XELAEV_18047438mg (ATP synthase membrane subunit f), Xenopus laevis

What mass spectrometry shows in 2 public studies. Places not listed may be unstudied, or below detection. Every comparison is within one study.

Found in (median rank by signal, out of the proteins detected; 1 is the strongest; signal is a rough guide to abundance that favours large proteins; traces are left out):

D11 blastomere	rank 48 of 430 (1 study)
oocytes	rank 1700 of 5100 (1 study)

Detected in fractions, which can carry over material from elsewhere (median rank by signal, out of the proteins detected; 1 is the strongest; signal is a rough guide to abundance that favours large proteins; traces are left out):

D11 blastomere, aspirated subcellular portion	rank 130 of 1200 (1 study)